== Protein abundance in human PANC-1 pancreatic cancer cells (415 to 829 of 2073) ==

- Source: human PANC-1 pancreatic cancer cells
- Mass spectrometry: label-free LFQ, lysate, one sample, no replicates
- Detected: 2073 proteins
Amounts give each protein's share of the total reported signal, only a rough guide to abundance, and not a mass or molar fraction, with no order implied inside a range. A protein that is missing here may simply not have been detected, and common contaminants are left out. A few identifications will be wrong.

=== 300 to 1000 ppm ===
- ACTR2 – Actin-related protein 2
- AKT2 – RAC-beta serine/threonine-protein kinase
- ANXA11/ANXA13 – Annexin A11
- AP2B1 – AP-2 complex subunit beta
- ARCN1 – Coatomer subunit delta
- ARF1/ARF3 – ADP-ribosylation factor 1
- ATP1A1/ATP1A3/ATP1A4/… – Sodium/potassium-transporting ATPase subunit alpha-1
- CAPG – Macrophage-capping protein
- CCN1 – CCN family member 1
- COPB1 – Coatomer subunit beta
- CORO1B – Coronin-1B
- CORO1C – Coronin-1C
- DDX17 – Probable ATP-dependent RNA helicase DDX17
- DDX21 – Nucleolar RNA helicase 2
- ECHS1 – Enoyl-CoA hydratase, mitochondrial
- EIF2S2 – Eukaryotic translation initiation factor 2 subunit 2
- EIF3F – Eukaryotic translation initiation factor 3 subunit F
- EIF4A3 – Eukaryotic initiation factor 4A-III
- EIF4G2 – Eukaryotic translation initiation factor 4 gamma 2
- EIF6 – Eukaryotic translation initiation factor 6
- EPB41L2 – Band 4.1-like protein 2
- EPHA2/EPHA6/EPHB1/… – Ephrin type-A receptor 2
- FKBP4 – Peptidyl-prolyl cis-trans isomerase FKBP4
- GMPS – GMP synthase [glutamine-hydrolyzing]
- GSN/DNAI7 – Gelsolin
- H1-5 – Histone H1.5
- HDLBP – Vigilin
- HPRT1 – Hypoxanthine-guanine phosphoribosyltransferase
- HUWE1 – E3 ubiquitin-protein ligase HUWE1
- IDH1 – Isocitrate dehydrogenase [NADP] cytoplasmic
- IGF2BP3 – Insulin-like growth factor 2 mRNA-binding protein 3
- KARS1 – Lysine--tRNA ligase
- KIF5B/KIF5C – Kinesin-1 heavy chain
- KPNA2 – Importin subunit alpha-1
- LASP1 – LIM and SH3 domain protein 1
- LMNB2 – Lamin-B2
- MAPRE1 – Microtubule-associated protein RP/EB family member 1
- MARS1 – Methionine--tRNA ligase, cytoplasmic
- MYO1C – Unconventional myosin-Ic
- NAP1L4 – Nucleosome assembly protein 1-like 4
- NASP – Nuclear autoantigenic sperm protein
- PAK2 – Serine/threonine-protein kinase PAK 2
- PGM1 – Phosphoglucomutase-1
- PSMC3 – 26S proteasome regulatory subunit 6A
- PSMD1 – 26S proteasome non-ATPase regulatory subunit 1
- PSMD11 – 26S proteasome non-ATPase regulatory subunit 11
- RCN1 – Reticulocalbin-1
- RPL14 – Large ribosomal subunit protein eL14
- RPL24 – Large ribosomal subunit protein eL24
- RPL36 – Large ribosomal subunit protein eL36
- RPL36A – Large ribosomal subunit protein eL42
- RPS10/RPS10P5 – Small ribosomal subunit protein eS10
- RPS15A – Small ribosomal subunit protein uS8
- SF3B1 – Splicing factor 3B subunit 1
- SF3B3 – Splicing factor 3B subunit 3
- SMS – Spermine synthase
- SNRNP70 – U1 small nuclear ribonucleoprotein 70 kDa
- SQOR – Sulfide:quinone oxidoreductase, mitochondrial
- SRSF6 – Serine/arginine-rich splicing factor 6
- SSBP1 – Single-stranded DNA-binding protein, mitochondrial
- STAT3 – Signal transducer and activator of transcription 3
- TFRC/TFR2 – Transferrin receptor protein 1
- TNPO1 – Transportin-1
- TPT1/TPT1P8 – Translationally-controlled tumor protein
- TUBB3 – Tubulin beta-3 chain
- TXNRD1 – Thioredoxin reductase 1, cytoplasmic
- WARS1 – Tryptophan--tRNA ligase, cytoplasmic
- YWHAH – 14-3-3 protein eta

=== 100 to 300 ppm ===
- A1BG – Alpha-1B-glycoprotein
- ABCE1 – ATP-binding cassette sub-family E member 1
- ACADVL – Very long-chain specific acyl-CoA dehydrogenase, mitochondrial
- ACO2 – Aconitate hydratase, mitochondrial
- ACOT7/ACOT7L – Cytosolic acyl coenzyme A thioester hydrolase
- ACTR1A – Alpha-centractin
- ADH5 – Alcohol dehydrogenase class-3
- ADK – Adenosine kinase
- AGR2 – Anterior gradient protein 2 homolog
- AIFM1 – Apoptosis-inducing factor 1, mitochondrial
- AK2 – Adenylate kinase 2, mitochondrial
- AKAP12 – A-kinase anchor protein 12
- AKR1A1 – Aldo-keto reductase family 1 member A1
- ALDH1A3 – Retinaldehyde dehydrogenase 3
- ALYREF – THO complex subunit 4
- ANP32B – Acidic leucine-rich nuclear phosphoprotein 32 family member B
- ANP32E – Acidic leucine-rich nuclear phosphoprotein 32 family member E
- ANXA6 – Annexin A6
- ANXA7 – Annexin A7
- APEH – Acylamino-acid-releasing enzyme
- APEX1 – DNA repair nuclease/redox regulator APEX1
- APMAP – Adipocyte plasma membrane-associated protein
- ARPC1B – Actin-related protein 2/3 complex subunit 1B
- ARPC2 – Actin-related protein 2/3 complex subunit 2
- ARPC3 – Actin-related protein 2/3 complex subunit 3
- ARPC4 – Actin-related protein 2/3 complex subunit 4
- ARPC5 – Actin-related protein 2/3 complex subunit 5
- ATP2A2/ATP2A1/ATP2A3 – Sarcoplasmic/endoplasmic reticulum calcium ATPase 2
- ATP5PD – ATP synthase peripheral stalk subunit d, mitochondrial
- ATP5PO – ATP synthase peripheral stalk subunit OSCP, mitochondrial
- B2M – Beta-2-microglobulin
- BAG2 – BAG family molecular chaperone regulator 2
- BCAP31 – B-cell receptor-associated protein 31
- BLVRA – Biliverdin reductase A
- BOLA2 – BolA-like protein 2
- BSG – Basigin
- BTF3 – Transcription factor BTF3
- BUB3 – Mitotic checkpoint protein BUB3
- BZW1 – eIF5-mimic protein 2
- BZW2 – eIF5-mimic protein 1
- C1QBP – Complement component 1 Q subcomponent-binding protein, mitochondrial
- C2orf49 – Ashwin
- CAD/CPS1 – Multifunctional protein CAD
- CALU – Calumenin
- CAPN1 – Calpain-1 catalytic subunit
- CAPRIN1 – Caprin-1
- CAPZA2 – F-actin-capping protein subunit alpha-2
- CAST – Calpastatin
- CAT – Catalase
- CAV1/CAV3 – Caveolin-1
- CDC37 – Hsp90 co-chaperone Cdc37
- CDC42 – Cell division control protein 42 homolog
- CDV3 – Protein CDV3 homolog
- CHCHD3 – MICOS complex subunit MIC19
- CHORDC1 – Cysteine and histidine-rich domain-containing protein 1
- CKB/CKM – Creatine kinase B-type
- CLTA – Clathrin light chain A
- CMPK1 – UMP-CMP kinase
- CNBP – CCHC-type zinc finger nucleic acid binding protein
- CNN2 – Calponin-2
- COPE – Coatomer subunit epsilon
- COPZ1 – Coatomer subunit zeta-1
- COX4I1 – Cytochrome c oxidase subunit 4 isoform 1, mitochondrial
- COX5A – Cytochrome c oxidase subunit 5A, mitochondrial
- COX6B1 – Cytochrome c oxidase subunit 6B1
- CPNE1 – Copine-1
- CPNE3/CPNE8/CPNE5/… – Copine-3
- CRIP1 – Cysteine-rich protein 1
- CSDE1 – Cold shock domain-containing protein E1
- CSRP1 – Cysteine and glycine-rich protein 1
- CTNNA1/CTNNA2/CTNNA3 – Catenin alpha-1
- CTNND1 – Catenin delta-1
- CTSB – Cathepsin B
- DBN1 – Drebrin
- DBNL – Drebrin-like protein
- DCTN1 – Dynactin subunit 1
- DCTN2 – Dynactin subunit 2
- DDAH1 – N(G),N(G)-dimethylarginine dimethylaminohydrolase 1
- DDB1 – DNA damage-binding protein 1
- DDOST – Dolichyl-diphosphooligosaccharide--protein glycosyltransferase 48 kDa subunit
- DDT/DDTL – D-dopachrome decarboxylase
- DDX1 – ATP-dependent RNA helicase DDX1
- DDX46 – Probable ATP-dependent RNA helicase DDX46
- DEK – Protein DEK
- DHX15 – ATP-dependent RNA helicase DHX15
- DLAT – Dihydrolipoyllysine-residue acetyltransferase component of pyruvate dehydrogenase complex, mitochondrial
- DLD – Dihydrolipoyl dehydrogenase, mitochondrial
- DNAJB1 – DnaJ homolog subfamily B member 1
- DNM1L – Dynamin-1-like protein
- DTYMK – Thymidylate kinase
- DUT – Deoxyuridine 5'-triphosphate nucleotidohydrolase, mitochondrial
- DYNC1I2 – Cytoplasmic dynein 1 intermediate chain 2
- DYNLL1 – Dynein light chain 1, cytoplasmic
- EFHD2/EFHD1 – EF-hand domain-containing protein D2
- EGFR/ERBB2 – Epidermal growth factor receptor
- EHD4 – EH domain-containing protein 4
- EIF3D – Eukaryotic translation initiation factor 3 subunit D
- EIF3G – Eukaryotic translation initiation factor 3 subunit G
- EIF3H – Eukaryotic translation initiation factor 3 subunit H
- EIF3I – Eukaryotic translation initiation factor 3 subunit I
- EIF3J – Eukaryotic translation initiation factor 3 subunit J
- EIF3K – Eukaryotic translation initiation factor 3 subunit K
- EIF3M – Eukaryotic translation initiation factor 3 subunit M
- EIF4B – Eukaryotic translation initiation factor 4B
- EIF5 – Eukaryotic translation initiation factor 5
- ELAVL1/ELAVL2 – ELAV-like protein 1
- ELOB – Elongin-B
- ELOC – Elongin-C
- ERH – Enhancer of rudimentary homolog
- ERO1A/ERO1B – ERO1-like protein alpha
- ERP29 – Endoplasmic reticulum resident protein 29
- ESD – S-formylglutathione hydrolase
- ESYT1 – Extended synaptotagmin-1
- ETF1 – Eukaryotic peptide chain release factor subunit 1
- ETFA – Electron transfer flavoprotein subunit alpha, mitochondrial
- ETFB – Electron transfer flavoprotein subunit beta
- EWSR1 – RNA-binding protein EWS
- FABP5/FABP5P3 – Fatty acid-binding protein 5
- FARSB – Phenylalanine--tRNA ligase beta subunit
- FBL – rRNA 2'-O-methyltransferase fibrillarin
- FDPS – Farnesyl pyrophosphate synthase
- FEN1 – Flap endonuclease 1
- FH – Fumarate hydratase, mitochondrial
- FHL2 – Four and a half LIM domains protein 2
- FUS – RNA-binding protein FUS
- FXR1 – RNA-binding protein FXR1
- G3BP1 – Ras GTPase-activating protein-binding protein 1
- GFPT1 – Glutamine--fructose-6-phosphate aminotransferase [isomerizing] 1
- GLRX3 – Glutaredoxin-3
- GLS – Glutaminase kidney isoform, mitochondrial
- GNAI2/GNAO1/GNAT1/… – Guanine nucleotide-binding protein G(i) subunit alpha-2
- GNAS – Guanine nucleotide-binding protein G(s) subunit alpha isoforms short
- GNB1/GNB3 – Guanine nucleotide-binding protein G(I)/G(S)/G(T) subunit beta-1
- GOT2 – Aspartate aminotransferase, mitochondrial
- GRHPR – Glyoxylate reductase/hydroxypyruvate reductase
- GSPT1/GSPT2 – Eukaryotic peptide chain release factor GTP-binding subunit ERF3A
- GSS – Glutathione synthetase
- GSTM3 – Glutathione S-transferase Mu 3
- HARS1 – Histidine--tRNA ligase, cytoplasmic
- HDGF – Hepatoma-derived growth factor
- HK1 – Hexokinase-1
- HNRNPAB – Heterogeneous nuclear ribonucleoprotein A/B
- HNRNPDL – Heterogeneous nuclear ribonucleoprotein D-like
- HNRNPH2 – Heterogeneous nuclear ribonucleoprotein H2
- HNRNPR – Heterogeneous nuclear ribonucleoprotein R
- HNRNPUL2 – Heterogeneous nuclear ribonucleoprotein U-like protein 2
- HPCAL1/HPCA/NCALD – Hippocalcin-like protein 1
- HSD17B4 – Peroxisomal multifunctional enzyme type 2
- IARS2 – Isoleucine--tRNA ligase, mitochondrial
- ICAM1 – Intercellular adhesion molecule 1
- IDH2 – Isocitrate dehydrogenase [NADP], mitochondrial
- INF2 – Inverted formin-2
- IPO4 – Importin-4
- ITGA3 – Integrin alpha-3
- JPT1 – Jupiter microtubule associated homolog 1
- JPT2 – Jupiter microtubule associated homolog 2
- KHDRBS1/KHDRBS2/KHDRBS3 – KH domain-containing, RNA-binding, signal transduction-associated protein 1
- KPNA4 – Importin subunit alpha-3
- KTN1/MARF1 – Kinectin
- L1CAM – Neural cell adhesion molecule L1
- LAP3 – Cytosol aminopeptidase
- LARS1 – Leucine--tRNA ligase, cytoplasmic
- LCP1 – Plastin-2
- LGALS3 – Galectin-3
- LIMA1 – LIM domain and actin-binding protein 1
- LRRC59 – Leucine-rich repeat-containing protein 59
- LRRFIP1 – Leucine-rich repeat flightless-interacting protein 1
- LTA4H – Leukotriene A-4 hydrolase
- LUC7L2/FMC1 – Putative RNA-binding protein Luc7-like 2
- LXN – Latexin
- MACF1 – Microtubule-actin cross-linking factor 1, isoforms 1/2/3/4/5
- MARCKSL1 – MARCKS-related protein
- MAT2A/MAT1A – S-adenosylmethionine synthase isoform type-2
- MCM2 – DNA replication licensing factor MCM2
- MCM3 – DNA replication licensing factor MCM3
- MCM4/MCM8 – DNA replication licensing factor MCM4
- MCM5 – DNA replication licensing factor MCM5
- MCM6 – DNA replication licensing factor MCM6
- MCM7 – DNA replication licensing factor MCM7
- ME1 – NADP-dependent malic enzyme
- MTHFD2 – Bifunctional methylenetetrahydrofolate dehydrogenase/cyclohydrolase, mitochondrial
- MTPN – Myotrophin
- MYL1/MYL3 – Myosin light chain 1/3, skeletal muscle isoform
- MYO6 – Unconventional myosin-VI
- NAMPT – Nicotinamide phosphoribosyltransferase
- NARS1 – Asparagine--tRNA ligase, cytoplasmic
- NIBAN2 – Protein Niban 2
- NIT2 – Omega-amidase NIT2
- NOLC1 – Nucleolar and coiled-body phosphoprotein 1
- NOP58 – Nucleolar protein 58
- NSFL1C – NSFL1 cofactor p47
- NSUN2 – RNA cytosine C(5)-methyltransferase NSUN2
- NT5E – 5'-nucleotidase
- NUDCD1 – NudC domain-containing protein 1
- NUMA1 – Nuclear mitotic apparatus protein 1
- NUP93 – Nuclear pore complex protein Nup93
- NUTF2 – Nuclear transport factor 2
- OTUB1 – Ubiquitin thioesterase OTUB1
- PABPC4/PABPC4L – Polyadenylate-binding protein 4
- PAFAH1B1 – Platelet-activating factor acetylhydrolase IB subunit beta
- PAFAH1B2 – Platelet-activating factor acetylhydrolase IB subunit alpha2
- PAFAH1B3 – Platelet-activating factor acetylhydrolase IB subunit alpha1
- PARP1 – Poly [ADP-ribose] polymerase 1
- PCMT1 – Protein-L-isoaspartate(D-aspartate) O-methyltransferase
- PDCD5 – Programmed cell death protein 5
- PDHB – Pyruvate dehydrogenase E1 component subunit beta, mitochondrial
- PEPD – Xaa-Pro dipeptidase
- PFAS – Phosphoribosylformylglycinamidine synthase
- PFDN2 – Prefoldin subunit 2
- PFDN5 – Prefoldin subunit 5
- PFN2 – Profilin-2
- PLP2 – Proteolipid protein 2
- PPM1G – Protein phosphatase 1G
- PPP1R14A – Protein phosphatase 1 regulatory subunit 14A
- PPP2CA – Serine/threonine-protein phosphatase 2A catalytic subunit alpha isoform
- PRDX4 – Peroxiredoxin-4
- PRMT1/PRMT8 – Protein arginine N-methyltransferase 1
- PRMT5 – Protein arginine N-methyltransferase 5
- PRPF19 – Pre-mRNA-processing factor 19
- PSMA2 – Proteasome subunit alpha type-2
- PSMB1 – Proteasome subunit beta type-1
- PSMB2 – Proteasome subunit beta type-2
- PSMB3 – Proteasome subunit beta type-3
- PSMB4 – Proteasome subunit beta type-4
- PSMB5 – Proteasome subunit beta type-5
- PSMB6 – Proteasome subunit beta type-6
- PSMB7 – Proteasome subunit beta type-7
- PSMC1 – 26S proteasome regulatory subunit 4
- PSMC5 – 26S proteasome regulatory subunit 8
- PSMC6 – 26S proteasome regulatory subunit 10B
- PSMD13 – 26S proteasome non-ATPase regulatory subunit 13
- PSMD14 – 26S proteasome non-ATPase regulatory subunit 14
- PSMD3 – 26S proteasome non-ATPase regulatory subunit 3
- PSMD4 – 26S proteasome non-ATPase regulatory subunit 4
- PSMD6 – 26S proteasome non-ATPase regulatory subunit 6
- PSME1 – Proteasome activator complex subunit 1
- PUF60 – Poly(U)-binding-splicing factor PUF60
- QARS1 – Glutamine--tRNA ligase
- RAB10 – Ras-related protein Rab-10
- RAB2A/RAB2B – Ras-related protein Rab-2A
- RAB6A – Ras-related protein Rab-6A
- RAD23B – UV excision repair protein RAD23 homolog B
- RAD50 – DNA repair protein RAD50
- RALY – RNA-binding protein Raly
- RANGAP1 – Ran GTPase-activating protein 1
- RBBP4 – Histone-binding protein RBBP4
- RBM14 – RNA-binding protein 14
- RBM8A – RNA-binding protein 8A
- RCC1 – Regulator of chromosome condensation
- RDX – Radixin
- RNPEP – Aminopeptidase B
- RPA1 – Replication protein A 70 kDa DNA-binding subunit
- RPL29 – Large ribosomal subunit protein eL29
- RPL35 – Large ribosomal subunit protein uL29
- RPL37A/RPL37AP8 – Large ribosomal subunit protein eL43
- RPN2 – Dolichyl-diphosphooligosaccharide--protein glycosyltransferase subunit 2
- RPS20 – Small ribosomal subunit protein uS10
- RPS24 – Small ribosomal subunit protein eS24
- RPS27 – Small ribosomal subunit protein eS27
- RPS29 – Small ribosomal subunit protein uS14
- RSL1D1 – Ribosomal L1 domain-containing protein 1
- RTCB – RNA-splicing ligase RtcB homolog
- RTN4 – Reticulon-4
- S100A4 – Protein S100-A4
- SAE1 – SUMO-activating enzyme subunit 1
- SAR1A – Small COPII coat GTPase SAR1A
- SARNP – SAP domain-containing ribonucleoprotein
- SARS1 – Serine--tRNA ligase, cytoplasmic
- SCRN1 – Secernin-1
- SDHA – Succinate dehydrogenase [ubiquinone] flavoprotein subunit, mitochondrial
- SEPTIN11/SEPTIN6 – Septin-11
- SERPINB6 – Serpin B6
- SERPINH1 – Serpin H1
- SF1 – Splicing factor 1
- SF3A1 – Splicing factor 3A subunit 1
- SF3A3 – Splicing factor 3A subunit 3
- SF3B2 – Splicing factor 3B subunit 2
- SFXN1 – Sideroflexin-1
- SH3BGRL3 – SH3 domain-binding glutamic acid-rich-like protein 3
- SKP1 – S-phase kinase-associated protein 1
- SLIRP – SRA stem-loop-interacting RNA-binding protein, mitochondrial
- SNAP23 – Synaptosomal-associated protein 23
- SNRNP200 – U5 small nuclear ribonucleoprotein 200 kDa helicase
- SNRPA1 – U2 small nuclear ribonucleoprotein A'
- SNRPB/SNRPN – Small nuclear ribonucleoprotein-associated proteins B and B'
- SNRPD1 – Small nuclear ribonucleoprotein Sm D1
- SNRPD3 – Small nuclear ribonucleoprotein Sm D3
- SNRPF – Small nuclear ribonucleoprotein F
- SNU13 – NHP2-like protein 1
- SNX3 – Sorting nexin-3
- SPAG9 – C-Jun-amino-terminal kinase-interacting protein 4
- SPATS2L – SPATS2-like protein
- SQSTM1 – Sequestosome-1
- SRI – Sorcin
- SRP14 – Signal recognition particle 14 kDa protein
- SRP72 – Signal recognition particle subunit SRP72
- SRP9 – Signal recognition particle 9 kDa protein
- SRRM2 – Serine/arginine repetitive matrix protein 2
- SRRT – Serrate RNA effector molecule homolog
- SRSF7 – Serine/arginine-rich splicing factor 7
- SSRP1 – FACT complex subunit SSRP1
- STAT1 – Signal transducer and activator of transcription 1-alpha/beta
- STOML2 – Stomatin-like protein 2, mitochondrial
- STRAP – Serine-threonine kinase receptor-associated protein
- SUB1 – Activated RNA polymerase II transcriptional coactivator p15
- SUGT1 – Protein SGT1 homolog
- SUPT5H – Transcription elongation factor SPT5
- SWAP70 – Switch-associated protein 70
- TARDBP – TAR DNA-binding protein 43
- TBCD – Tubulin-specific chaperone D
- TCEA1/TCEA2 – Transcription elongation factor A protein 1
- TES – Testin
- THRAP3 – Thyroid hormone receptor-associated protein 3
- TMPO – Lamina-associated polypeptide 2, isoform alpha
- TNS3/TNS2 – Tensin-3
- TPD52 – Tumor protein D52
- TPD52L2 – Tumor protein D54
- TPM4 – Tropomyosin alpha-4 chain
- TPP1 – Tripeptidyl-peptidase 1
- TPR – Nucleoprotein TPR
- TRA2B – Transformer-2 protein homolog beta
- TRAP1 – Heat shock protein 75 kDa, mitochondrial
- TRIM25 – E3 ubiquitin/ISG15 ligase TRIM25
- TTN – Titin
- TUBA1A/TUBA3D/TUBA3C/… – Tubulin alpha-1A chain
- TUBB6 – Tubulin beta-6 chain
- TUBB8 – Tubulin beta-8 chain
- TXNDC17 – Thioredoxin domain-containing protein 17
- U2AF1/U2AF1L4 – Splicing factor U2AF 35 kDa subunit
- U2AF2 – Splicing factor U2AF 65 kDa subunit
- UBA2 – SUMO-activating enzyme subunit 2
- UBE2I – SUMO-conjugating enzyme UBC9
- UBE2L3/UBE2L5 – Ubiquitin-conjugating enzyme E2 L3
- UBE2M – NEDD8-conjugating enzyme Ubc12
- UGGT1 – UDP-glucose:glycoprotein glucosyltransferase 1
- UGP2 – UTP--glucose-1-phosphate uridylyltransferase
- UPP1 – Uridine phosphorylase 1
- UQCRC1 – Cytochrome b-c1 complex subunit 1, mitochondrial
- UQCRC2 – Cytochrome b-c1 complex subunit 2, mitochondrial
- USO1/DENND4C – General vesicular transport factor p115
- USP14 – Ubiquitin carboxyl-terminal hydrolase 14
- USP5 – Ubiquitin carboxyl-terminal hydrolase 5
- VAMP3 – Vesicle-associated membrane protein 3
- VASP – Vasodilator-stimulated phosphoprotein
- VBP1 – Prefoldin subunit 3
- VPS35 – Vacuolar protein sorting-associated protein 35
- ZYX – Zyxin